Sus scrofa XP_005663515.1 tropomodulin-4 isoform X1

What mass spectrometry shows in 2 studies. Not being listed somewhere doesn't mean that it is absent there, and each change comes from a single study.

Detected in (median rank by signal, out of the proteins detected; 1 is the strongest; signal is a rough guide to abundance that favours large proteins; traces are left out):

triceps brachii muscle  #130 of 950 (1 study)
biceps femoris muscle  #140 of 910 (1 study)
skeletal muscle  #260 of 1800 (2 studies, 220 to 300)
skeletal muscle (upper arm)  #270 of 1600 (1 study)
skeletal muscle (thigh)  #300 of 1700 (1 study)